arf1 (ADP-ribosylation factor), Danio rerio

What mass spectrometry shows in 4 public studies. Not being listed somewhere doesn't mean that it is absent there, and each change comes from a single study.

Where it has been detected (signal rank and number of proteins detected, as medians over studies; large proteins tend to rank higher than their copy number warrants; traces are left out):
larva  #190 of 6000 (1 study)
PAC2 cells  #460 of 6400 (1 study)
larval trunk  #2800 of 6800 (1 study)

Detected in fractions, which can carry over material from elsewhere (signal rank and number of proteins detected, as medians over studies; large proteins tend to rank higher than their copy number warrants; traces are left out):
lens, nucleus  #180 of 1500 (1 study)
lens, cortex  #280 of 1600 (1 study)